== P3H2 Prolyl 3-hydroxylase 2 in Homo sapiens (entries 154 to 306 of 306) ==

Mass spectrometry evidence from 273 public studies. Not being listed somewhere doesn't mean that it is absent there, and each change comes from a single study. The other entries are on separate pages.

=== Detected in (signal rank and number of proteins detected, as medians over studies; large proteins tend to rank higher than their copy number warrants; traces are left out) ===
HEK293 cells | rank 4500 of 8700 (7 studies, 3700 to 5400)
MDA-MB-468 cells | rank 5100 of 11000 (1 study)
THP-1 macrophages (Homo sapiens with Vaccinia virus) | rank 4100 of 7200 (1 study)
astrocytes (Homo sapiens with Severe acute respiratory syndrome coronavirus 2) | rank 3700 of 5600 (1 study)
kidney tubulointerstitium | rank 4000 of 6800 (1 study)
lung endothelial cells | rank 4500 of 8500 (1 study)
HFF-1 cells | rank 4200 of 7200 (2 studies, 3700 to 4600)
pancreas | rank 3900 of 6200 (1 study)
luminal progenitor cells | rank 3800 of 5800 (1 study)
A549-hACE2 cells (Homo sapiens with Severe acute respiratory syndrome coronavirus 2) | rank 4100 of 6700 (1 study)
gastric cancer cell lines | rank 4300 of 7500 (1 study)
midbrain organoids | rank 4000 of 6300 (1 study)
germinal vesicle oocytes | rank 3900 of 6000 (1 study)
osteoblasts | rank 4300 of 7100 (1 study)
cancer cell lines | rank 4100 of 6600 (1 study)
placenta barrier model | rank 4300 of 7200 (1 study)
astrocytes | rank 3800 of 5600 (1 study)
lentoid bodies | rank 4800 of 8700 (1 study)
HPAC cells | rank 4000 of 6100 (1 study)
HCT116 cells | rank 5600 of 11000 (1 study)
MD55A3 cells | rank 4700 of 7700 (1 study)
cultured breast cell line | rank 4500 of 6900 (1 study)
iPSC-derived retinal pigment epithelium | rank 4700 of 7600 (1 study)
kidney endothelial cells | rank 5100 of 8500 (1 study)
JHOC-5 cells | rank 4600 of 6900 (2 studies, 3300 to 5900)
melanoma cells | rank 4800 of 7400 (1 study)
aortic endothelial cells | rank 5200 of 8600 (1 study)
brain endothelial cells | rank 5200 of 8500 (1 study)
giant cell tumor of bone cells | rank 4800 of 7000 (1 study)
embryonic stem cells | rank 5500 of 9300 (2 studies, 5200 to 5900)
iPSC-derived macrophages | rank 5600 of 9100 (1 study)
A549 cells (Homo sapiens with Influenza A virus) | rank 5400 of 8600 (1 study)
LS180 cells | rank 6200 of 11000 (1 study)
1BR3-hTERT cells | rank 5100 of 7400 (1 study)
RKO cells | rank 5100 of 7300 (1 study)
Flp-In T-REx 293 cells | rank 5500 of 8300 (1 study)
A375 cells | rank 5800 of 9000 (1 study)
HT-1080 cells | rank 6100 of 8900 (1 study)

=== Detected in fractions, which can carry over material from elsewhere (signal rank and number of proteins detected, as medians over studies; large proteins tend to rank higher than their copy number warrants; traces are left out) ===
HEK293T cells, REEP5-positive ER membrane vesicles | rank 750 of 3700 (1 study)
fibroblasts, organelles (Homo sapiens with Murine respirovirus) | rank 1100 of 6700 (1 study)
fibroblasts, organelles | rank 1200 of 6700 (1 study)
ASC52telo cells, extracellular vesicles | rank 890 of 3700 (1 study)
fibroblasts, nucleus (Homo sapiens with Murine respirovirus) | rank 1200 of 6600 (1 study)
fibroblasts, nucleus | rank 1300 of 6600 (1 study)
glioblastoma cells, mitochondria-associated membranes | rank 1700 of 7500 (1 study)

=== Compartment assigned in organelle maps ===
endoplasmic reticulum | MRC-5 cells, fibroblasts, HFFF2 cells, A549 cells

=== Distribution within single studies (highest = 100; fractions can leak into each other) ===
upper aerodigestive tract cancer cell lines 100, kidney cancer cell lines 95, biliary tract cancer cell lines 73, central nervous system cancer cell lines 70, down to haematopoietic and lymphoid cancer cell lines 11
BT-549 cells 100, HCC1937 cells 54, HCC70 cells 29, HCC1954 cells 23, down to LCC2 cells 14
HCC38 cells 100, HCC1143 cells 91, BT-20 cells 83, MDA-MB-157 cells 71, down to MCF7 cells 24
BT-549 cells 100, HCC1937 cells 50, MDA-MB-231 cells 29, MDA-MB-468 cells 25, down to HCC2157 cells 21
embryoid bodies 100, foreskin fibroblasts 59, induced pluripotent stem cells 24
SH-4 cells 100, RPMI-7951 cells 72, SK-MEL-1 cells 25, G-361 cells 22, down to A375 cells 9
KYSE-270 cells 100, SU.86.86 cells 1, COR-L24 cells 1
RPE1 cells 100, U2OS cells 60, HEK293T cells 6, HCT116 cells 5
HLF cells 100, SNU-182 cells 73, HLE cells 63, SNU-387 cells 52, down to HuH-1 cells 3
NCI-H1975 cells 100, LPS141 cells 99, NCI-H2030 cells 68, BLM cells 21, down to A431 cells 15
PANC-1 cells 100, HPAC cells 42, SW1990 cells 17, MIA PaCa-2 cells 13, down to AsPC-1 cells 2
GAMG cells 100, U2OS cells 6, A549 cells 2, MCF7 cells 1, down to HepG2 cells 1
BT-549 cells 100, MDA-MB-231 cells 43, MCF10A cells 33
fractions of HEK293T cells: REEP5-positive ER membrane vesicles 100, microsomes 18, whole 9
fractions of HEK293T cells: SEC61b-positive ER membrane vesicles 100, microsomes 21, whole 8
fractions of MDA-MB-231 cells: motile vesicles 100, blebbisomes 31, large extracellular vesicles 29, small extracellular vesicles 23

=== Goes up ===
adrenal gland tissue from children | adrenocortical tumour vs normal adrenal tissue | 2x (n=32)
human BT-549 breast cancer cells vs human MCF-10A breast epithelial cells | BT-549 triple-negative breast cancer cells vs non-tumorigenic MCF-10A cells | 3.1x (n=9)
human Calu-3 lung adenocarcinoma cells | alpha variant SARS-CoV-2 (7 days) vs not infected | 1.5x (n=3)
cultured human cells | STM METTL3 inhibitor vs DMSO | 1.5x (n=4)
embryoid bodies differentiated from human hi12 iPSCs vs human hi12 induced pluripotent stem cells | embryoid bodies vs iPSCs | 4.1x (n=3)
embryoid bodies differentiated from human H9 embryonic stem cells vs human H9 embryonic stem cells | embryoid body differentiation vs undifferentiated stem cells | 1.5x (n=3)
embryoid bodies differentiated from human HS980 embryonic stem cells vs human HS980 embryonic stem cells | embryoid body differentiation vs undifferentiated stem cells | 1.4x (n=3)
patient-derived GNS166 glioma stem cells cultured as adherent neural stem cell cultures | 5 µM FRB44 vs untreated | 2.9x (n=4)
patient-derived GNS166 glioma stem cells cultured as adherent neural stem cell cultures | 5 µM FRB56 vs untreated | 2x (n=4)
human HCC827 lung adenocarcinoma cells | gefitinib-resistant HCC827/GR vs parental HCC827 | 9.4x (n=3)
human HEK293 cells | ATP5F1B knockout vs wild type | 2.4x (n=3)
human HFFF-TERT fibroblasts, cell-surface glycoprotein enrichment | vaccinia virus infection (18 h) vs mock | 2.1x (n=2)
human hTERT RPE-1 retinal pigment epithelial cells | ionizing radiation-induced senescence vs proliferating cells | 2.6x (n=4)
induced hepatocytes differentiated from human iPSCs in culture vs human induced pluripotent stem cells | induced hepatocytes vs iPSCs, both control | 2.1x (n=5)
H9 human embryonic stem cells differentiating into induced neurons by NGN2 induction | day 4 vs day 0 of neuronal differentiation | 1.6x (n=2)
human induced pluripotent stem cells 201B7 vs human dermal fibroblasts HDF1388 in culture | iPSC 201B7 vs parental dermal fibroblasts | quantified only in iPSC (n=3)
human Ff-I01 iPSCs differentiated into hepatocyte-like cells in 2D culture | day 4 of differentiation vs day 0 iPSCs | 7.1x (n=2)
human Ff-I01 iPSCs differentiated into hepatocyte-like cells in 2D culture | day 7 of differentiation vs day 0 iPSCs | 9.2x (n=3)
human Ff-I01 iPSCs differentiated into hepatocyte-like cells in 2D culture | day 9 of differentiation vs day 0 iPSCs | 5.4x (n=3)
human Ff-I01 iPSCs differentiated into hepatocyte-like cells in 2D culture | day 11 of differentiation vs day 0 iPSCs | 5.9x (n=3); this study has 3 more such comparisons
early-stage non-small cell lung cancer tumours | squamous cell carcinoma vs adenocarcinoma | 1.4x (n=32)
conditioned medium of human LX-2 hepatic stellate cell line | TGF-β1 vs untreated | 1.7x (n=4)
human MCF-7 breast cancer cells FACS-sorted from 3D spheroids | co-culture with neural progenitor cells vs spheroids alone | 1.5x (n=4)
human MDA-MB-231 breast cancer cells | actinomycin D (18 h) vs untreated | 2x (n=5)
human high-grade serous ovarian cancer cells | BCL2 inhibitor (72 h) vs DMSO | 1.5x (n=3)
human OVCAR3 ovarian cancer cells | wheldone (1 µM, 24 h) vs DMSO | 1.6x (n=3)
human pancreatic ductal adenocarcinoma cells | sotorasib (5 days) vs DMSO | 1.6x (n=3)
human ReNcell neural stem cells differentiated into neurons | day 18 vs day 0 of neuronal induction, 3D culture | 1.3x (n=2)
human RPE1 cells arrested in G1 with palbociclib | palbociclib alone (enlarged) vs palbociclib plus Torin1 for 6 days | 1.8x (n=3)
human SH-SY5Y neuroblastoma cells | differentiation for 10 days vs undifferentiated, wild type | 2.8x (n=3)
PMA-differentiated human THP-1 cells expressing dCas9-KRAB (CRISPRi) | LPS (100 ng/ml, 8 h) vs unstimulated | 2.2x (n=6)
human THP-1 monocytic cells | 40 nM bis-HTE-dd-cGAMP for 18 h vs untreated | quantified only in bis-HTE-dd-cGAMP (n=4)
human U251 glioblastoma cells under continuous temozolomide treatment | temozolomide for 21 days vs untreated | 1.6x (n=5)
human UM-Chor1 chordoma cells expressing Cas9 | TBXT-inhibiting DARPin D4 vs control DARPin E3_5, both with IGFBP3 knockout | quantified only in IGFBP3 KO + TBXT inhib. (n=3)

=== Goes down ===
human 22Rv1 prostate cancer cells vs human RWPE-1 benign prostate epithelial cells | 22Rv1 prostate cancer cells vs benign RWPE-1 cells, both in MEM | quantified only in RWPE-1 MEM (n=3)
human A549 cells | influenza A virus infection (18 h) vs mock | 1.7x (n=3)
human A549-ACE2 cells | SARS-CoV-2 infection (24 h) vs uninfected | 1.6x (n=2)
engineered cardiac microtissues from human embryonic stem cell-derived cardiomyocytes and fibroblasts | hESC-macrophage engraftment vs no macrophages, day 14 | 1.8x (n=9)
human clear cell renal cell carcinoma (ccRCC) cell line cells | STBD1 siRNA knockdown vs control siRNA | 3.6x (n=3)
10-week cortical organoids differentiated from human induced pluripotent stem cells vs human induced pluripotent stem cells (UCLiOO017-A-1 line) | cortical organoids (IDMA medium) vs undifferentiated iPSCs | quantified only in iPSC (n=3)
human neural stem cells differentiated in culture for 14 days vs human neural stem cells in culture | 14 days of differentiation (PBS) vs undifferentiated | 3.1x (n=3)
human HEK293 cells | BI03058451 (1 µM, 24 h) vs DMSO | 1.3x (n=3)
human HEK293 cells | cycloheximide (100 µg/ml, 24 h) vs DMSO | 1.3x (n=3)
human HEK293 wild-type cells | hypoxia (1% O2, 1 week) vs normoxia (21% O2) | 3x (n=3)
human HEK cells with inducible His-tagged SPG7 | doxycycline-induced SPG7 E409Q vs uninduced (DMSO) | 2.1x (n=5)
proliferative early-passage human IMR90 lung fibroblasts | serum starvation (0.01% FBS, 1 day) vs complete medium | 2.1x (n=3)
H9 human embryonic stem cells differentiating into induced neurons by NGN2 induction | day 1 vs day 0 of neuronal differentiation | 1.6x (n=2)
H9 human embryonic stem cells differentiating into induced neurons by NGN2 induction | day 8 vs day 0 of neuronal differentiation | 3.4x (n=2)
H9 human embryonic stem cells differentiating into induced neurons by NGN2 induction | day 10 vs day 0 of neuronal differentiation | 6.1x (n=2)
H9 human embryonic stem cells differentiating into induced neurons by NGN2 induction | day 12 vs day 0 of neuronal differentiation | 11x (n=2)
human iPSC-derived cells carrying doxycycline-inducible NGN2, cultured feeder-free | day 7 of neuronal induction vs undifferentiated iPSCs | quantified only in iPSC (n=3)
human iPSC-derived cells carrying doxycycline-inducible NGN2, cultured feeder-free | day 14 of neuronal induction vs undifferentiated iPSCs | quantified only in iPSC (n=3)
human iPSC-derived cardiomyocytes | day 60 vs day 5 of maturation, wild type | 6.3x (n=3)
human iPSC-derived cardiomyocytes | day 60 vs day 5 of maturation, cTnC D65A mutant | 2.4x (n=3)
kidney organoids differentiated from human induced pluripotent stem cells | day 34 vs day 22 of differentiation | 1.8x (n=3)
human LNCaP prostate cancer cells vs human RWPE-1 benign prostate epithelial cells | LNCaP prostate cancer cells vs benign RWPE-1 cells, both in MEM | quantified only in RWPE-1 MEM (n=3)
human MDA-MB-231 triple-negative breast cancer cells | TR-57 (150 nM, 48 h) vs DMSO vehicle | 2.7x (n=11)
human MDA-MB-231 triple-negative breast cancer cells | radioresistant vs parental (radiosensitive) | 2.3x (n=3)
human MO3.13 oligodendroglial cell line | PMA (96 h) vs untreated | 2.1x (n=3)
human MO3.13 oligodendroglial cell line | PMA vs untreated | 2.6x (n=3)
primary human myotubes differentiated in culture from skeletal muscle myoblasts in serum-free medium | IGF1 supplementation vs none, day 9 of differentiation | 2.2x (n=4)
human NCI-H1944 lung adenocarcinoma cells | IFN-γ (48 h) vs no IFN-γ, both with negative control siRNA | 1.3x (n=3)
human NCI-H1944 lung adenocarcinoma cells | IFN-γ (48 h) vs no IFN-γ, both with PTP4A1 siRNA | 1.4x (n=3)
human OV231 ovarian cancer cells | wheldone (1 µM, 24 h) vs DMSO | 1.8x (n=3)
human PC3 prostate cancer cells vs human RWPE-1 benign prostate epithelial cells | PC3 prostate cancer cells vs benign RWPE-1 cells, both in MEM | quantified only in RWPE-1 MEM (n=3)
human PC3 cells | compound T (48 h) vs DMSO | 1.8x (n=3)
human RD embryonal rhabdomyosarcoma cells | STAU1 knockdown vs control | 17x (n=3)
human ReNcell neural stem cells differentiated into neurons | day 8 vs day 0 of neuronal induction, 2D culture | 2x (n=2)
human RPE1 cells arrested in G1 with palbociclib | enlarged cells vs contact-inhibited cells, both in palbociclib for 6 days | 1.7x (n=3)
human SUM159 breast cancer cells | MZ1-resistant vs parental | 2.3x (n=4)
human SW1222 colorectal cancer cells | acidic pH 6.4 vs pH 7.4, both in hypoxia | 1.9x (n=3)
chromatin fraction of human U2OS cells | H2O2 (60 min) vs untreated | 1.5x (n=4)

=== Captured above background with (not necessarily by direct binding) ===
anti-FLAG pull-downs from human BT-12 atypical teratoid rhabdoid tumor cells | 3xFLAG-AMBRA1 pull-down vs 3xFLAG alone | quantified only in BT12 AMBRA1 (n=5)
anti-FLAG pull-downs from human BT-12 atypical teratoid rhabdoid tumor cells | 3xFLAG-AMBRA1 pull-down vs 3xFLAG alone, both with pevonedistat | quantified only in BT12 AMBRA1 inhibitor (n=5)
streptavidin pull-downs of biotinylated proteins from human MRC-5/hTERT lung fibroblasts expressing TurboID fusions | IFNAR1-TurboID vs Lyn11-GFP-TurboID, no IFN-α2 | quantified only in IFNAR1 0 min (n=2)
streptavidin pull-downs of biotinylated proteins from human MRC-5/hTERT lung fibroblasts expressing TurboID fusions | IFNAR1-TurboID vs Lyn11-GFP-TurboID, both with IFN-α2 for 20 min | quantified only in IFNAR1 20 min (n=3)
streptavidin pull-downs of biotinylated proteins from human MRC-5/hTERT lung fibroblasts expressing TurboID fusions | IFNAR1-TurboID vs Lyn11-GFP-TurboID, both with IFN-α2 for 60 min | quantified only in IFNAR1 60 min (n=3)
streptavidin pull-downs from human RCC4 clear cell renal carcinoma cells expressing TurboID fusions | HILPDA-TurboID pull-down vs NES-TurboID pull-down | quantified only in HILPDA bait (n=2)
biotin-azide Neutravidin pull-downs of photo-crosslinked probe-labelled proteins from human SJSA-1 cells | OB-b3 probe (1 µM) vs null probe (20 µM) | quantified only in OB-b3 probe (n=4)
biotin-azide Neutravidin pull-downs of photo-crosslinked probe-labelled proteins from human SJSA-1 cells | OP-1 probe (10 µM) vs null probe (20 µM) | quantified only in OP-1 probe (n=4)
anti-ARID1A co-immunoprecipitations from human UROtsa urothelial cells | ARID1A antibody pull-down vs IgG control | 10x (n=3)

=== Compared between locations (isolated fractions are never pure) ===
Homo sapiens | blood outgrowth endothelial cells vs umbilical vein endothelial cells, both untreated | 2.1x higher (n=3)
Homo sapiens | cancer-associated fibroblasts vs cancer cell lines | 3.6x higher (n=3)
Homo sapiens | fibroblasts vs iPSCs | 2.5x higher (n=3)
human HEK293T cells expressing cleavable epitope-tagged REEP5 | microsomes vs cell lysate | 2x higher (n=3)
human HEK293T cells expressing cleavable epitope-tagged SEC61b | microsomes vs cell lysate | 2.3x higher (n=3)
Homo sapiens | HepG2 cells vs PH5CH hepatocytes | 9x lower (n=3)
Homo sapiens | HLE cells vs PH5CH hepatocytes | 1.7x higher (n=3)
Homo sapiens | hiPS cells vs HEK293 cells, both carrying inducible KRAB-dCas9 | 7.8x higher (n=3)
extracellular vesicles from human MDA-MB-231 breast cancer cells | MoVes vs small EVs | 4.6x higher (n=3)